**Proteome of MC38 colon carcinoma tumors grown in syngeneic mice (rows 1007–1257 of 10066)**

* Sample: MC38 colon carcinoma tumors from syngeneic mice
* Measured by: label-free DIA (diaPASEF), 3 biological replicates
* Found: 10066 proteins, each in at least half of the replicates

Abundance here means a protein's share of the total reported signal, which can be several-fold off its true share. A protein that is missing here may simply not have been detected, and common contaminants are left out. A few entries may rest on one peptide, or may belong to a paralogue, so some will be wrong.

| symbol | protein | share (ppm) |
| --- | --- | --- |
| Psmb10 | Proteasome subunit beta type-10 | 180 |
| Mthfd1 | C-1-tetrahydrofolate synthase, cytoplasmic | 180 |
| Srsf5 | Serine/arginine-rich splicing factor 5 | 180 |
| Rars1 | Arginine--tRNA ligase, cytoplasmic | 180 |
| Puf60 | Poly(U)-binding-splicing factor PUF60 | 180 |
| Slc16a1 | Monocarboxylate transporter 1 | 180 |
| Pfkl | ATP-dependent 6-phosphofructokinase, liver type | 180 |
| Rab10 | Ras-related protein Rab-10 | 180 |
| Cyb5r1 | NADH-cytochrome b5 reductase 1 | 180 |
| Fis1 | Mitochondrial fission 1 protein | 180 |
| Snx3 | Sorting nexin-3 | 180 |
| Psmd3 | 26S proteasome non-ATPase regulatory subunit 3 | 180 |
| Snrpf | Small nuclear ribonucleoprotein F | 180 |
| Tigd5 | Tigger transposable element derived 5 | 180 |
| Fads1 | Acyl-CoA (8-3)-desaturase | 180 |
| P10404 | MLV-related proviral Env polyprotein | 180 |
| Arl6ip5 | PRA1 family protein 3 | 170 |
| Anpep | Aminopeptidase N | 170 |
| Adh5 | Alcohol dehydrogenase class-3 | 170 |
| Coro1c | Coronin-1C | 170 |
| Lclat1 | Lysocardiolipin acyltransferase 1 | 170 |
| Aifm1 | Apoptosis-inducing factor 1, mitochondrial | 170 |
| Adss2 | Adenylosuccinate synthetase isozyme 2 | 170 |
| Nasp | Nuclear autoantigenic sperm protein | 170 |
| Prc1 | Protein regulator of cytokinesis 1 | 170 |
| Dnm2 | Dynamin-2 | 170 |
| Umps | Uridine 5'-monophosphate synthase | 170 |
| Derl1 | Derlin-1 | 170 |
| Rps27l | Small ribosomal subunit protein eS27-like | 170 |
| Nptn | Neuroplastin | 170 |
| Plod1 | Procollagen-lysine,2-oxoglutarate 5-dioxygenase 1 | 170 |
| Rnps1 | RNA-binding protein with serine-rich domain 1 | 170 |
| Mtx1 | Metaxin-1 | 170 |
| Sri | Sorcin | 170 |
| Txnl1 | Thioredoxin-like protein 1 | 170 |
| Rtcb | RNA-splicing ligase RtcB homolog | 170 |
| Noc3l | Nucleolar complex protein 3 homolog | 170 |
| Kctd12 | BTB/POZ domain-containing protein KCTD12 | 170 |
| Pgm1 | Phosphoglucomutase-1 | 170 |
| Arl8a | ADP-ribosylation factor-like protein 8A | 170 |
| Usp7 | Ubiquitin carboxyl-terminal hydrolase 7 | 170 |
| Cdipt | CDP-diacylglycerol--inositol 3-phosphatidyltransferase | 170 |
| Ipo5 | Importin-5 | 170 |
| Ctsc | Dipeptidyl peptidase 1 | 170 |
| Cyrib | CYFIP-related Rac1 interactor B | 170 |
| Sdhc | Succinate dehydrogenase cytochrome b560 subunit, mitochondrial | 170 |
| Fxr2 | RNA-binding protein FXR2 | 170 |
| Ndufs4 | NADH dehydrogenase [ubiquinone] iron-sulfur protein 4, mitochondrial | 170 |
| Dnaja3 | DnaJ homolog subfamily A member 3, mitochondrial | 170 |
| Ube2d3/Ube2d2 | Ubiquitin-conjugating enzyme E2 D3 | 170 |
| Fabp5 | Fatty acid-binding protein 5 | 170 |
| Ube2i | SUMO-conjugating enzyme UBC9 | 170 |
| Sepsecs | O-phosphoseryl-tRNA(Sec) selenium transferase | 170 |
| Idh3g | Isocitrate dehydrogenase [NAD] subunit gamma 1, mitochondrial | 170 |
| Pitrm1 | Presequence protease, mitochondrial | 170 |
| Dynll1 | Dynein light chain 1, cytoplasmic | 170 |
| Dpy30 | Protein dpy-30 homolog | 170 |
| Sh3gl1 | Endophilin-A2 | 170 |
| Cog6 | Conserved oligomeric Golgi complex subunit 6 | 170 |
| Dpp7 | Dipeptidyl peptidase 2 | 170 |
| Ezr | Ezrin | 170 |
| Arf5 | ADP-ribosylation factor 5 | 170 |
| Pmpcb | Mitochondrial-processing peptidase subunit beta | 170 |
| Nnt | NAD(P) transhydrogenase, mitochondrial | 170 |
| Fam162a | Protein FAM162A | 170 |
| Hars1 | Histidine--tRNA ligase, cytoplasmic | 170 |
| Flii | Protein flightless-1 homolog | 170 |
| Lamtor1 | Ragulator complex protein LAMTOR1 | 170 |
| Atxn10 | Ataxin-10 | 170 |
| Acp3 | Prostatic acid phosphatase | 170 |
| Sec23a | Protein transport protein Sec23A | 170 |
| Ncstn | Nicastrin | 170 |
| Mpdu1 | Mannose-P-dolichol utilization defect 1 protein | 170 |
| Ghitm | Growth hormone-inducible transmembrane protein | 170 |
| Psmd14 | 26S proteasome non-ATPase regulatory subunit 14 | 170 |
| Cyb5a | Cytochrome b5 | 160 |
| Ebp | 3-beta-hydroxysteroid-Delta(8),Delta(7)-isomerase | 160 |
| Dync1i2 | Cytoplasmic dynein 1 intermediate chain 2 | 160 |
| Itgam | Integrin alpha-M | 160 |
| Nsun2 | RNA cytosine C(5)-methyltransferase NSUN2 | 160 |
| Sucla2 | Succinate--CoA ligase [ADP-forming] subunit beta, mitochondrial | 160 |
| Cmpk2 | UMP-CMP kinase 2, mitochondrial | 160 |
| Dhfr | Dihydrofolate reductase | 160 |
| Ifi35 | Interferon-induced 35 kDa protein homolog | 160 |
| Acbd3 | Golgi resident protein GCP60 | 160 |
| Tuba1c | Tubulin alpha-1C chain | 160 |
| Eif3d | Eukaryotic translation initiation factor 3 subunit D | 160 |
| Ndufb9 | NADH dehydrogenase [ubiquinone] 1 beta subcomplex subunit 9 | 160 |
| Sec62 | Translocation protein SEC62 | 160 |
| Yars1 | Tyrosine--tRNA ligase, cytoplasmic | 160 |
| Nceh1 | Neutral cholesterol ester hydrolase 1 | 160 |
| Vps4b | Vacuolar protein sorting-associated protein 4B | 160 |
| Impa1 | Inositol monophosphatase 1 | 160 |
| Npepps | Puromycin-sensitive aminopeptidase | 160 |
| Lamtor4 | Ragulator complex protein LAMTOR4 | 160 |
| B2m | Beta-2-microglobulin | 160 |
| Fdxr | NADPH:adrenodoxin oxidoreductase, mitochondrial | 160 |
| Emc2 | ER membrane protein complex subunit 2 | 160 |
| Slc30a4 | Probable proton-coupled zinc antiporter SLC30A4 | 160 |
| Rbbp7 | Histone-binding protein RBBP7 | 160 |
| Mydgf | Myeloid-derived growth factor | 160 |
| Tars3 | Threonine--tRNA ligase 2, cytoplasmic | 160 |
| Htatip2 | Protein HTATIP2 | 160 |
| Pygb | Glycogen phosphorylase, brain form | 160 |
| Niban2 | Protein Niban 2 | 160 |
| Dkc1 | H/ACA ribonucleoprotein complex subunit DKC1 | 160 |
| Actl6a | Actin-like protein 6A | 160 |
| Uba2 | SUMO-activating enzyme subunit 2 | 160 |
| Arhgef2 | Rho guanine nucleotide exchange factor 2 | 160 |
| Ppp3cb | Serine/threonine-protein phosphatase 2B catalytic subunit beta isoform | 160 |
| Capn1 | Calpain-1 catalytic subunit | 160 |
| Tor1aip1 | Torsin-1A-interacting protein 1 | 160 |
| Steap3 | Metalloreductase STEAP3 | 160 |
| Acacb | Acetyl-CoA carboxylase 2 | 160 |
| Sf3b6 | Splicing factor 3B subunit 6 | 160 |
| Gna13 | Guanine nucleotide-binding protein subunit alpha-13 | 160 |
| Ndufa7 | NADH dehydrogenase [ubiquinone] 1 alpha subcomplex subunit 7 | 160 |
| Fermt3 | Fermitin family homolog 3 | 160 |
| Fh | Fumarate hydratase, mitochondrial | 160 |
| Nit2 | Omega-amidase NIT2 | 160 |
| Fxr1 | RNA-binding protein FXR1 | 160 |
| Apmap | Adipocyte plasma membrane-associated protein | 160 |
| Ptrh2 | Peptidyl-tRNA hydrolase 2, mitochondrial | 160 |
| Naxe | NAD(P)H-hydrate epimerase | 160 |
| Eif4g2 | Eukaryotic translation initiation factor 4 gamma 2 | 160 |
| Eif3k | Eukaryotic translation initiation factor 3 subunit K | 160 |
| Ush1c | Harmonin | 160 |
| Slc30a7 | Zinc transporter 7 | 160 |
| Ranbp2 | E3 SUMO-protein ligase RanBP2 | 160 |
| Ikbip | Inhibitor of nuclear factor kappa-B kinase-interacting protein | 160 |
| Ralb | Ras-related protein Ral-B | 160 |
| Psmd5 | 26S proteasome non-ATPase regulatory subunit 5 | 160 |
| Cisd1 | CDGSH iron-sulfur domain-containing protein 1 | 160 |
| Dpm1 | Dolichol-phosphate mannosyltransferase subunit 1 | 160 |
| Tpr | Nucleoprotein TPR | 150 |
| Pdcd11 | Protein RRP5 homolog | 150 |
| Cisd2 | CDGSH iron-sulfur domain-containing protein 2 | 150 |
| Sf3b5 | Splicing factor 3B subunit 5 | 150 |
| Trmt112 | Multifunctional methyltransferase subunit TRM112-like protein | 150 |
| Pdcd5 | Programmed cell death protein 5 | 150 |
| Atp6v1g2 | V-type proton ATPase subunit G 2 | 150 |
| Gnl1 | Guanine nucleotide-binding protein-like 1 | 150 |
| Ptcd3 | Small ribosomal subunit protein mS39 | 150 |
| Gde1 | Glycerophosphodiester phosphodiesterase 1 | 150 |
| Cpox | Oxygen-dependent coproporphyrinogen-III oxidase, mitochondrial | 150 |
| Aldh9a1 | 4-trimethylaminobutyraldehyde dehydrogenase | 150 |
| Esyt2 | Extended synaptotagmin-2 | 150 |
| Syt5 | Synaptotagmin-5 | 150 |
| Glb1 | Beta-galactosidase | 150 |
| Lpcat3 | Lysophospholipid acyltransferase 5 | 150 |
| Serbp1 | SERPINE1 mRNA-binding protein 1 | 150 |
| Dnph1 | 5-hydroxymethyl-dUMP N-hydrolase | 150 |
| Nln | Neurolysin, mitochondrial | 150 |
| Mob1a | MOB kinase activator 1A | 150 |
| Tubal3 | Tubulin alpha chain-like 3 | 150 |
| Psmd1 | 26S proteasome non-ATPase regulatory subunit 1 | 150 |
| Apoe | Apolipoprotein E | 150 |
| Stoml3 | Stomatin-like protein 3 | 150 |
| Acadvl | Very long-chain specific acyl-CoA dehydrogenase, mitochondrial | 150 |
| Ndufab1 | Acyl carrier protein, mitochondrial | 150 |
| Lrpap1 | Alpha-2-macroglobulin receptor-associated protein | 150 |
| Hmgb1 | High mobility group protein B1 | 150 |
| Tcea1 | Transcription elongation factor A protein 1 | 150 |
| Ubqln2 | Ubiquilin-2 | 150 |
| Cyfip1 | Cytoplasmic FMR1-interacting protein 1 | 150 |
| Snrpc | U1 small nuclear ribonucleoprotein C | 150 |
| Psmd2 | 26S proteasome non-ATPase regulatory subunit 2 | 150 |
| Ilf3 | Interleukin enhancer-binding factor 3 | 150 |
| Snrnp40 | U5 small nuclear ribonucleoprotein 40 kDa protein | 150 |
| Ndufs7 | NADH dehydrogenase [ubiquinone] iron-sulfur protein 7, mitochondrial | 150 |
| Igf2bp2 | Insulin-like growth factor 2 mRNA-binding protein 2 | 150 |
| Sf3a1 | Splicing factor 3A subunit 1 | 150 |
| Mtcl1 | Microtubule cross-linking factor 1 | 150 |
| Far1 | Fatty acyl-CoA reductase 1 | 150 |
| Ddx19a | ATP-dependent RNA helicase DDX19A | 150 |
| Aldh3a1 | Aldehyde dehydrogenase, dimeric NADP-preferring | 150 |
| Me2 | NAD-dependent malic enzyme, mitochondrial | 150 |
| Pon3 | Serum paraoxonase/lactonase 3 | 150 |
| Lasp1 | LIM and SH3 domain protein 1 | 150 |
| Tpd52 | Tumor protein D52 | 150 |
| Dhcr7 | 7-dehydrocholesterol reductase | 150 |
| Eif3i | Eukaryotic translation initiation factor 3 subunit I | 150 |
| Top2b | DNA topoisomerase 2-beta | 150 |
| Scarb2 | Lysosome membrane protein 2 | 150 |
| Uso1 | General vesicular transport factor p115 | 150 |
| Cnn2 | Calponin-2 | 150 |
| Cacybp | Calcyclin-binding protein | 150 |
| Chrna4 | Neuronal acetylcholine receptor subunit alpha-4 | 150 |
| Eif1ax | Eukaryotic translation initiation factor 1A, X-chromosomal | 150 |
| Siglec1 | Sialoadhesin | 150 |
| Erlin1 | Erlin-1 | 150 |
| Stx7 | Syntaxin-7 | 150 |
| Pfdn2 | Prefoldin subunit 2 | 150 |
| Nup155 | Nuclear pore complex protein Nup155 | 150 |
| Endod1 | Endonuclease domain-containing 1 protein | 150 |
| Capns1 | Calpain small subunit 1 | 150 |
| Cox6a1 | Cytochrome c oxidase subunit 6A1, mitochondrial | 150 |
| Clptm1 | Putative lipid scramblase CLPTM1 | 150 |
| Isyna1 | Inositol-3-phosphate synthase 1 | 150 |
| Acot2 | Acyl-coenzyme A thioesterase 2, mitochondrial | 150 |
| Aldh3a2 | Aldehyde dehydrogenase family 3 member A2 | 150 |
| Agk | Acylglycerol kinase, mitochondrial | 150 |
| Kpna3 | Importin subunit alpha-4 | 150 |
| Upf1 | Regulator of nonsense transcripts 1 | 150 |
| Metap2 | Methionine aminopeptidase 2 | 140 |
| Lamtor3 | Ragulator complex protein LAMTOR3 | 140 |
| Mtnd1 | NADH-ubiquinone oxidoreductase chain 1 | 140 |
| Smurf1 | E3 ubiquitin-protein ligase SMURF1 | 140 |
| Prkaca | cAMP-dependent protein kinase catalytic subunit alpha | 140 |
| Slc25a12 | Electrogenic aspartate/glutamate antiporter SLC25A12, mitochondrial | 140 |
| Sypl1 | Synaptophysin-like protein 1 | 140 |
| Psmd4 | 26S proteasome non-ATPase regulatory subunit 4 | 140 |
| Gpx3 | Glutathione peroxidase 3 | 140 |
| Ptpn6 | Tyrosine-protein phosphatase non-receptor type 6 | 140 |
| Rps29 | Small ribosomal subunit protein uS14 | 140 |
| Eif3j2 | Eukaryotic translation initiation factor 3 subunit J-B | 140 |
| Gk | Glycerol kinase | 140 |
| Alox5ap | Arachidonate 5-lipoxygenase-activating protein | 140 |
| Atp5mj | ATP synthase F(0) complex subunit j, mitochondrial | 140 |
| Smu1 | WD40 repeat-containing protein SMU1 | 140 |
| Acsl3 | Fatty acid CoA ligase Acsl3 | 140 |
| Man2b1 | Lysosomal alpha-mannosidase | 140 |
| Ccdc47 | PAT complex subunit CCDC47 | 140 |
| Pes1 | Pescadillo homolog | 140 |
| Lsm12 | Protein LSM12 | 140 |
| Cttn | Src substrate cortactin | 140 |
| Csnk2b | Casein kinase II subunit beta | 140 |
| Lgals9 | Galectin-9 | 140 |
| Coasy | Bifunctional coenzyme A synthase | 140 |
| Alg8 | Dolichyl pyrophosphate Glc1Man9GlcNAc2 alpha-1,3-glucosyltransferase | 140 |
| Fdps | Farnesyl pyrophosphate synthase | 140 |
| Pum3 | Pumilio homolog 3 | 140 |
| Cap2 | Adenylyl cyclase-associated protein 2 | 140 |
| Csde1 | Cold shock domain-containing protein E1 | 140 |
| Tbcb | Tubulin-folding cofactor B | 140 |
| Sgta | Small glutamine-rich tetratricopeptide repeat-containing protein alpha | 140 |
| C3 | Complement C3 | 140 |
| Rrp1 | Ribosomal RNA processing protein 1 homolog A | 140 |
| Rras2 | Ras-related protein R-Ras2 | 140 |
| Ppt1 | Palmitoyl-protein thioesterase 1 | 140 |
| Mta2 | Metastasis-associated protein MTA2 | 140 |
| Nup43 | Nucleoporin Nup43 | 140 |
| Fen1 | Flap endonuclease 1 | 140 |
| Ist1 | IST1 homolog | 140 |
| Rrm2 | Ribonucleoside-diphosphate reductase subunit M2 | 140 |
| Dap3 | Small ribosomal subunit protein mS29 | 140 |
| Blmh | Bleomycin hydrolase | 140 |
| Sptbn1 | Spectrin beta chain, non-erythrocytic 1 | 140 |
| Tspo | Translocator protein | 140 |
| Naa50 | N-alpha-acetyltransferase 50 | 140 |
| Eif3m | Eukaryotic translation initiation factor 3 subunit M | 140 |